# Rhodotorula toruloides Thiamine biosynthesis protein Nmt1 (RHTO_04330)

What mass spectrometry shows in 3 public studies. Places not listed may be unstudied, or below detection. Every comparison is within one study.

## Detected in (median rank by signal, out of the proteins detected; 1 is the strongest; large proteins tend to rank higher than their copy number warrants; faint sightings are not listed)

- cultured cells | #840 of 2600 (2 studies, 740 to 940)

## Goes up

- xylose vs glucose as sole carbon source, in Rhodotorula toruloides CBS 14 cells grown in batch bioreactor cultures under nitrogen limitation: 1.8× (n=3)
- adapted strain with 20 mmol/L H2O2 (171 h) vs parental strain without H2O2 (168 h), both in late stationary phase, in Rhodotorula toruloides cells grown on xylose in batch bioreactors: 1.8× (n=3)

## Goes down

- 168 h late stationary phase vs 48 h exponential phase, in Rhodotorula toruloides cells grown on xylose in batch bioreactors: 2.2× (n=3)